CYRIA CYFIP-related Rac1 interactor A, Equus caballus

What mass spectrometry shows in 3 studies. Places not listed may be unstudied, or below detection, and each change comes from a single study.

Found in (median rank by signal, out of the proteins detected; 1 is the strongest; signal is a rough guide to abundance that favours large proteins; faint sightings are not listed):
- synovial fluid | rank 420 of 670 (1 study)
- articular cartilage | rank 1400 of 3000 (1 study)
- superficial digital flexor tendon | rank 2900 of 4600 (1 study)
- deep digital flexor tendon | rank 2700 of 3900 (1 study)